# Mus musculus Ric3 – Protein RIC-3

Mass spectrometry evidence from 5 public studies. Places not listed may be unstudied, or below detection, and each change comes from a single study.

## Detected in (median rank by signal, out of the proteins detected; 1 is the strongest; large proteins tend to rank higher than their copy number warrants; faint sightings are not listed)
cortical neurons: rank 4100 of 8600 (1 study)
retina: rank 4100 of 7700 (1 study)
visceral adipose tissue: rank 4900 of 8700 (1 study)
brain: rank 5700 of 9100 (2 studies, 5500 to 6000)
subcutaneous adipose tissue: rank 6000 of 8700 (1 study)